gcc-2 (GRIP and coiled-coil domain-containing protein 2) in Caenorhabditis elegans

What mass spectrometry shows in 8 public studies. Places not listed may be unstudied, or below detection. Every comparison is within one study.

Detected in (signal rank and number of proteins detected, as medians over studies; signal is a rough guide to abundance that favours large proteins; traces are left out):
* whole organism  no. 2000 of 4500 (1 study)
* whole animal  no. 2900 of 6000 (1 study)
* young adult  no. 2800 of 5200 (2 studies, 2600 to 3100)
* whole body  no. 2900 of 5200 (2 studies, 2300 to 3500)
* L4 larva  no. 3900 of 6000 (1 study)

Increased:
* day 5 vs day 1 of adulthood, wild type [whole adult C. elegans worms]: 1.6× (n=4)
* tif-1A RNAi vs control RNAi at adult day 12 [whole adult Caenorhabditis elegans worms fed E. coli HT115]: 2.3× (n=5)